**Proteins co-purifying with N-terminally FLAG-tagged RNase J from Synechocystis sp. PCC 6803**

RNase J is a ribonuclease with both endonucleolytic and 5′-to-3′ exonucleolytic activity. In this cyanobacterium it helps RNase E mature the guide RNAs of a type III CRISPR-Cas system. Here, RNase J carrying a FLAG tag at its N-terminus was pulled down from Synechocystis cell extracts with anti-FLAG antibodies, and the co-purifying proteins were compared with those from a FLAG-tagged GFP control.

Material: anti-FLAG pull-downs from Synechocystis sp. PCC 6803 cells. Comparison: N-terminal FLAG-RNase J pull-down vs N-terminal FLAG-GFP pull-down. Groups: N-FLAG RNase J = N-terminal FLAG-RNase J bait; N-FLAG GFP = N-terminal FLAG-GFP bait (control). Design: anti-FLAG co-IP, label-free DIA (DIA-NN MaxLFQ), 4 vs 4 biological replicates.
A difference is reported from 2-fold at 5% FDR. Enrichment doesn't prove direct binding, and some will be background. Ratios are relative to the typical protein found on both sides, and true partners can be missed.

Of 798 proteins compared, 74 were enriched.

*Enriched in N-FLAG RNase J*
rnj (Ribonuclease J): 1200x; slr1102 (Slr1102 protein): 41x; pnp (Polyribonucleotide nucleotidyltransferase): 25x; pyk1 (Pyruvate kinase 1): 10x; sll0395 (Sll0395 protein): 7.3x; slr1870 (Slr1870 protein): 6.1x; slr0038 (Slr0038 protein): 4.3x; sll0086 (Putative arsenical pump-driving ATPase): 3.9x; slr1260 (Slr1260 protein): 3.8x; slr0962 (Slr0962 protein): 3.7x; sll0038 (PatA subfamily): 3.5x; trpS (Tryptophan--tRNA ligase): 3.3x; ychF (Ribosome-binding ATPase YchF): 3.3x; sll1384 (Sll1384 protein): 3.1x; divK (Cell division response regulator DivK): 3.1x; hhoA (Putative serine protease HhoA): 3.1x; slr1104 (Slr1104 protein): 3.1x; spkA (Serine/threonine-protein kinase A): 3x; fabZ (3-hydroxyacyl-[acyl-carrier-protein] dehydratase FabZ): 3x.
putA (Delta-1-pyrroline-5-carboxylate dehydrogenase): 2.9x; mcpA (Methyl-accepting chemotaxis protein): 2.9x; sll1654 (Universal stress protein Sll1654): 2.9x; slr1794 (Slr1794 protein): 2.9x; ntcA (Global nitrogen regulator): 2.9x; sll1033 (Sll1033 protein): 2.8x; sll1656 (Sll1656 protein): 2.8x; slr0440 (Slr0440 protein): 2.8x; slr0244 (Slr0244 protein): 2.8x; purC (Phosphoribosylaminoimidazole-succinocarboxamide synthase): 2.7x; slr0208 (Slr0208 protein): 2.7x; ycf39 (Photosystem II assembly factor Ycf39): 2.7x; sll1150 (Sll1150 protein): 2.7x; slr1963 (Orange carotenoid-binding protein): 2.7x; slr0552 (Slr0552 protein): 2.7x; adk2 (Adenylate kinase 2): 2.6x; sll1961 (Sll1961 protein): 2.6x; sll0413 (Sll0413 protein): 2.6x; cobA (Cob(I)alamin adenosyltransferase): 2.5x.
ccmM (Carboxysome assembly protein CcmM): 2.5x; trpA (Tryptophan synthase alpha chain): 2.5x; sll0041 (Putative methyl-accepting chemotaxis protein sll0041): 2.4x; hisA (1-(5-phosphoribosyl)-5-[(5-phosphoribosylamino)methylideneamino] imidazole-4-carboxamide isomerase): 2.4x; clpC (ATP-dependent Clp protease regulatory subunit): 2.4x; slr0731 (Slr0731 protein): 2.4x; flpA (Protein FLAP1 homolog A): 2.4x; pcyA (Phycocyanobilin:ferredoxin oxidoreductase): 2.4x; sll1757 (Sll1757 protein): 2.3x; serA (D-3-phosphoglycerate dehydrogenase): 2.3x; vipp1 (Membrane-associated protein Vipp1): 2.3x; slr1958 (Slr1958 protein): 2.3x; gpx1 (Hydroperoxy fatty acid reductase gpx1): 2.3x; slr1139 (Thioredoxin-like protein slr1139): 2.2x; rbcR (Rubisco operon transcriptional regulator): 2.2x; slr1385 (Slr1385 protein): 2.2x; recA (Protein RecA): 2.2x; gspE (General secretion pathway protein E): 2.2x; slr1628 (Slr1628 protein): 2.2x.
ccmK4 (Carboxysome shell protein CcmK4): 2.2x; slr1841 (Slr1841 protein): 2.2x; pilM (Membrane protein): 2.2x; slr0006 (Slr0006 protein): 2.1x; lepA (Elongation factor 4): 2.1x; slr0677 (Putative biopolymer transport protein ExbB-like 2): 2.1x; sll1106 (Sll1106 protein): 2.1x; acsF1 (Magnesium-protoporphyrin IX monomethyl ester [oxidative] cyclase 1): 2.1x; uvrD (ATP-dependent DNA helicase): 2x; moeB (Molybdopterin biosynthesis MoeB protein): 2x.

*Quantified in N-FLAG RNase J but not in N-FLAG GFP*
sll0108 (Putative ammonium transporter sll0108): 4/4 replicates; galE (UDP-glucose 4-epimerase): 4/4 replicates; ssl0461 (Uncharacterized protein ssl0461): 4/4 replicates; slr1658 (Slr1658 protein): 4/4 replicates; slr0654 (Slr0654 protein): 4/4 replicates; slr1097 (Slr1097 protein): 4/4 replicates; hlyD (HlyD family of secretion proteins): 4/4 replicates.

Besides the bait itself, polynucleotide phosphorylase (PNPase), the 3′-to-5′ exoribonuclease that belongs to bacterial RNA degradosomes, is among the most strongly enriched partners. The uncharacterized protein Slr1102 and pyruvate kinase 1 also rank near the top. A co-immunoprecipitation shows association in extracts, which can be direct or indirect.